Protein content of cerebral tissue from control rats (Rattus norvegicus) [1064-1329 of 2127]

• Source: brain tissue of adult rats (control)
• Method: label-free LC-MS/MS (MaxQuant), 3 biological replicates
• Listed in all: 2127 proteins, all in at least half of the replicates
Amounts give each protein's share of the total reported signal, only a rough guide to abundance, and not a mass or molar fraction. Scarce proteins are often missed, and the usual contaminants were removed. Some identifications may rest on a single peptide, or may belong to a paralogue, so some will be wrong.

| rank | symbol | abundance (ppm) |
| --- | --- | --- |
| 1064 | Guk1 | 52 |
| 1065 | Gspt1 | 52 |
| 1066 | Copb1 | 52 |
| 1067 | Atad3a | 51 |
| 1068 | Rab3b | 51 |
| 1069 | Eif3i | 51 |
| 1070 | Acaa2 | 51 |
| 1071 | Tomm22 | 51 |
| 1072 | Coro7 | 51 |
| 1073 | Lrpprc | 51 |
| 1074 | Twf2 | 51 |
| 1075 | Samm50 | 51 |
| 1076 | B0BMX3 | 50 |
| 1077 | Enoph1 | 50 |
| 1078 | Rtraf | 50 |
| 1079 | Ndufa5 | 50 |
| 1080 | Chmp4b | 50 |
| 1081 | Rps24 | 50 |
| 1082 | Paics | 50 |
| 1083 | Cul2 | 50 |
| 1084 | Cse1l | 50 |
| 1085 | Agap2 | 50 |
| 1086 | Slk | 50 |
| 1087 | Psmb2 | 49 |
| 1088 | Armcx3 | 49 |
| 1089 | Mug1 | 49 |
| 1090 | Slc4a4 | 49 |
| 1091 | Mpi | 49 |
| 1092 | Kif5b | 49 |
| 1093 | Cryab | 49 |
| 1094 | Rpl37a | 49 |
| 1095 | A0A0G2QC62 | 49 |
| 1096 | A0A146J2K6 | 49 |
| 1097 | Q63781 | 49 |
| 1098 | Rabep1 | 49 |
| 1099 | Alcam | 48 |
| 1100 | Sirt5 | 48 |
| 1101 | Psmd7 | 48 |
| 1102 | Btbd8 | 47 |
| 1103 | Prkar1a | 47 |
| 1104 | Fubp1 | 47 |
| 1105 | Hpcal4 | 47 |
| 1106 | Mpp2 | 47 |
| 1107 | A0A0G2K1U9 | 47 |
| 1108 | Srr | 47 |
| 1109 | D3ZNQ6 | 47 |
| 1110 | Gnaz | 47 |
| 1111 | Pck2 | 47 |
| 1112 | Blvra | 47 |
| 1113 | Naca | 47 |
| 1114 | Lgals1 | 46 |
| 1115 | Snx2 | 46 |
| 1116 | Gad1 | 46 |
| 1117 | Anxa7 | 45 |
| 1118 | A0A0G2JSJ3 | 45 |
| 1119 | Cd47 | 45 |
| 1120 | Mog | 45 |
| 1121 | Chchd6 | 45 |
| 1122 | Psmb7 | 45 |
| 1123 | Stx12 | 44 |
| 1124 | Arf6 | 44 |
| 1125 | Sik3 | 44 |
| 1126 | Arrb1 | 44 |
| 1127 | A0A0G2JW28 | 44 |
| 1128 | Acyp1 | 44 |
| 1129 | Ndufb11 | 44 |
| 1130 | Tsn | 44 |
| 1131 | Cd200 | 44 |
| 1132 | Pdk2 | 44 |
| 1133 | Arl6ip5 | 44 |
| 1134 | Th | 44 |
| 1135 | Prkcd | 44 |
| 1136 | D3ZZ21 | 44 |
| 1137 | Cplx1 | 43 |
| 1138 | Rpl17 | 43 |
| 1139 | Snd1 | 43 |
| 1140 | Isyna1 | 43 |
| 1141 | Atp6v1g1 | 43 |
| 1142 | Chordc1 | 43 |
| 1143 | Zc2hc1a | 43 |
| 1144 | Plec | 43 |
| 1145 | Tpd52l2 | 43 |
| 1146 | Dctn4 | 43 |
| 1147 | Slc6a11 | 43 |
| 1148 | Set | 43 |
| 1149 | Sult4a1 | 43 |
| 1150 | Rpn1 | 42 |
| 1151 | Gpx4 | 42 |
| 1152 | Acyp2 | 42 |
| 1153 | Gnaq | 42 |
| 1154 | Gmps | 42 |
| 1155 | Ptgr2 | 42 |
| 1156 | Tagln2 | 42 |
| 1157 | Mtch1 | 42 |
| 1158 | Stub1 | 41 |
| 1159 | Plaa | 41 |
| 1160 | Mars1 | 41 |
| 1161 | Atxn10 | 41 |
| 1162 | Cops6 | 41 |
| 1163 | Vps26a | 41 |
| 1164 | Tpd52 | 41 |
| 1165 | Ube2k | 41 |
| 1166 | Pip4k2c | 41 |
| 1167 | Ndufa11 | 41 |
| 1168 | Rab18 | 41 |
| 1169 | G3V9P0 | 41 |
| 1170 | Ubxn1 | 40 |
| 1171 | Q5VLR5 | 40 |
| 1172 | Scp2 | 40 |
| 1173 | Gnpda1 | 40 |
| 1174 | Fdps | 40 |
| 1175 | Grk2 | 40 |
| 1176 | Q6P769 | 40 |
| 1177 | Iqca1 | 40 |
| 1178 | Ap1m1 | 40 |
| 1179 | Ctnnb1 | 40 |
| 1180 | Oga | 40 |
| 1181 | A0A0G2JYN7 | 39 |
| 1182 | Por | 39 |
| 1183 | Mthfd1l | 39 |
| 1184 | Arhgap1 | 39 |
| 1185 | Sh3gl3 | 39 |
| 1186 | Ptn | 39 |
| 1187 | Kars1 | 39 |
| 1188 | Tecr | 39 |
| 1189 | Q45QN0 | 39 |
| 1190 | Nit2 | 39 |
| 1191 | Aldh1b1 | 38 |
| 1192 | Tln1 | 38 |
| 1193 | Ddah2 | 38 |
| 1194 | A0A0G2JVL8 | 38 |
| 1195 | Hnrnpa3 | 38 |
| 1196 | Arpc5 | 38 |
| 1197 | A0A140TAA1 | 38 |
| 1198 | Mtcl3 | 38 |
| 1199 | Stam | 38 |
| 1200 | Ppm1a | 38 |
| 1201 | Hnrnpab | 38 |
| 1202 | Ppp1ca | 38 |
| 1203 | Farsb | 38 |
| 1204 | Celf2 | 37 |
| 1205 | Sdhc | 37 |
| 1206 | Q6P9U0 | 37 |
| 1207 | A0A0G2JZD1 | 37 |
| 1208 | Trim3 | 37 |
| 1209 | Aqp4 | 37 |
| 1210 | Huwe1 | 37 |
| 1211 | Arfgap1 | 37 |
| 1212 | Apoo | 37 |
| 1213 | Cd9 | 37 |
| 1214 | Ppp1r2 | 37 |
| 1215 | F1LQZ0 | 37 |
| 1216 | Aimp1 | 37 |
| 1217 | A0A0G2K9I8 | 37 |
| 1218 | Rasal1 | 36 |
| 1219 | Wdr13 | 36 |
| 1220 | Ddx39b | 36 |
| 1221 | Syt2 | 36 |
| 1222 | G3V8F1 | 36 |
| 1223 | Gng7 | 36 |
| 1224 | Aldh1a1 | 36 |
| 1225 | Srgap3 | 36 |
| 1226 | Glrx3 | 36 |
| 1227 | Slc8a2 | 36 |
| 1228 | Mtarc1 | 36 |
| 1229 | Arcn1 | 36 |
| 1230 | Ass1 | 36 |
| 1231 | F1M7W7 | 36 |
| 1232 | Tomm34 | 36 |
| 1233 | Nherf1 | 36 |
| 1234 | Tppp3 | 35 |
| 1235 | Gdap1 | 35 |
| 1236 | Lars1 | 35 |
| 1237 | Arhgap44 | 35 |
| 1238 | Necab1 | 35 |
| 1239 | Ehd1 | 35 |
| 1240 | Nnt | 34 |
| 1241 | Ppa2 | 34 |
| 1242 | Snx6 | 34 |
| 1243 | Vps52 | 34 |
| 1244 | Epha4 | 34 |
| 1245 | I6L9G6 | 34 |
| 1246 | Alg2 | 34 |
| 1247 | Gclc | 34 |
| 1248 | Eif3c | 34 |
| 1249 | Ubqln1 | 34 |
| 1250 | Usp7 | 34 |
| 1251 | B5DFI3 | 34 |
| 1252 | Nf1 | 34 |
| 1253 | Gart | 33 |
| 1254 | Elp1 | 33 |
| 1255 | Trap1 | 33 |
| 1256 | Prxl2a | 33 |
| 1257 | Cdv3 | 33 |
| 1258 | Hnrnpa1 | 33 |
| 1259 | Fhl1 | 33 |
| 1260 | Gpx1 | 33 |
| 1261 | Dpp6 | 33 |
| 1262 | Fam162a | 33 |
| 1263 | Ddost | 33 |
| 1264 | Fgg | 33 |
| 1265 | Snx5 | 33 |
| 1266 | M0R3V4 | 33 |
| 1267 | Ermn | 33 |
| 1268 | Rps27 | 33 |
| 1269 | Hnrnph2 | 33 |
| 1270 | Eps15l1 | 32 |
| 1271 | Osbp | 32 |
| 1272 | Anp32b | 32 |
| 1273 | Ncam2 | 32 |
| 1274 | Fsd1 | 32 |
| 1275 | Pcca | 32 |
| 1276 | Fn3krp | 32 |
| 1277 | Rps29 | 32 |
| 1278 | Cetn2 | 32 |
| 1279 | Uba6 | 32 |
| 1280 | Ppp6c | 32 |
| 1281 | Arpp19 | 32 |
| 1282 | Numbl | 32 |
| 1283 | Ppp2r5d | 31 |
| 1284 | Atcay | 31 |
| 1285 | L1cam | 31 |
| 1286 | Adprh | 31 |
| 1287 | F1M9N7 | 31 |
| 1288 | Fermt2 | 31 |
| 1289 | Ddx17 | 31 |
| 1290 | Eif3e | 31 |
| 1291 | Hsd17b4 | 31 |
| 1292 | Uba5 | 31 |
| 1293 | Hnrnpll | 31 |
| 1294 | Gsta4 | 31 |
| 1295 | Gmpr | 31 |
| 1296 | Rps26-ps13 | 30 |
| 1297 | Slc27a1 | 30 |
| 1298 | Actr10 | 30 |
| 1299 | Dpp10 | 30 |
| 1300 | Pnpo | 30 |
| 1301 | Slc2a1 | 30 |
| 1302 | Eif4e | 30 |
| 1303 | Afg3l2 | 30 |
| 1304 | Hnrnpu | 30 |
| 1305 | Hdhd2 | 30 |
| 1306 | Itsn1 | 30 |
| 1307 | Vcpip1 | 30 |
| 1308 | Cul1 | 30 |
| 1309 | Arhgap35 | 30 |
| 1310 | Nmral1 | 30 |
| 1311 | Sord | 30 |
| 1312 | Ckap5 | 30 |
| 1313 | Asap1 | 30 |
| 1314 | Cmas | 30 |
| 1315 | Brsk2 | 30 |
| 1316 | Nono | 30 |
| 1317 | Mat2b | 29 |
| 1318 | Rab21 | 29 |
| 1319 | Pld3 | 29 |
| 1320 | Get3 | 29 |
| 1321 | Epn2 | 29 |
| 1322 | Adissp | 29 |
| 1323 | Kras | 29 |
| 1324 | Dlg3 | 28 |
| 1325 | Sh3bgrl | 28 |
| 1326 | Wbp2 | 28 |
| 1327 | Slc25a1 | 28 |
| 1328 | Farsa | 28 |
| 1329 | Map7d1 | 28 |